**Polar metabolites in bleomycin-induced fibrotic versus saline-treated mouse lung**

Bleomycin instilled into the trachea of mice causes acute lung injury in the first week, followed by fibrosis with collagen deposition by about day 21. It is a standard preclinical model of pulmonary fibrosis. Lungs of adult C57BL/6 mice given bleomycin or saline were collected about three weeks after instillation. Polar metabolites were measured by targeted HILIC LC-MS, with values normalized to amino acid content of the hydrolyzed insoluble tissue fraction.

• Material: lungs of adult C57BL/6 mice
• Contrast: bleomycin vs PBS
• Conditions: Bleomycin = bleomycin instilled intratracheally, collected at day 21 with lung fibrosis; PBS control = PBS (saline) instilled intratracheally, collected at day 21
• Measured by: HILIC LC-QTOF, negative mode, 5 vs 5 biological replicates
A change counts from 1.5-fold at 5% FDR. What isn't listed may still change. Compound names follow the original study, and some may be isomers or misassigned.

Of 22 compounds tested, none was higher and 5 lower in “Bleomycin” than in “PBS control”.

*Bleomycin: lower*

| Molecule | Factor | Same direction in |
| --- | --- | --- |
| UDP-glucose | 29× | 5/5 |
| Glucose 6-phosphate | 11× | 5/5 |
| Fructose 6-phosphate | 3.1× | 5/5 |
| Citric acid | 3.1× | 5/5 |
| Malic acid | 2.4× | 5/5 |

The largest decreases fall on glycogen-linked sugar phosphates: UDP-glucose, the direct donor for glycogen synthesis, and glucose 6-phosphate. Fructose 6-phosphate and the TCA-cycle acids citrate and malate are also lower. Fibrotic lung contains much more collagen-rich matrix, so normalizing to hydrolyzed protein content may partly dilute metabolite levels in the bleomycin group. The study describes this analysis as performed on pooled lungs, so the replicates may not be fully independent animals.